TWISTNB (RPA43_OB domain-containing protein), Gallus gallus

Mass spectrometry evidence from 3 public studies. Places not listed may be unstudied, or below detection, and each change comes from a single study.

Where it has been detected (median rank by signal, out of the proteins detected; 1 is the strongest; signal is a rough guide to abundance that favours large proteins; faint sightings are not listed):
DT40 cells | #2900 of 6100 (1 study)
chondrogenic micromass culture | #3500 of 5900 (1 study)

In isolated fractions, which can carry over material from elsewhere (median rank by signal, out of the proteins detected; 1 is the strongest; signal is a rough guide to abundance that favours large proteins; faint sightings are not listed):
DT40 cells, chromatin | #1500 of 5700 (1 study)

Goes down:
day 15 vs day 1 of chondrogenic culture — chondrogenic micromass cultures from chicken embryonic limb bud chondroprogenitor cells — 3x (n=3)
day 6 vs day 1 of chondrogenic culture — chondrogenic micromass cultures from chicken embryonic limb bud chondroprogenitor cells — 4.4x (n=3)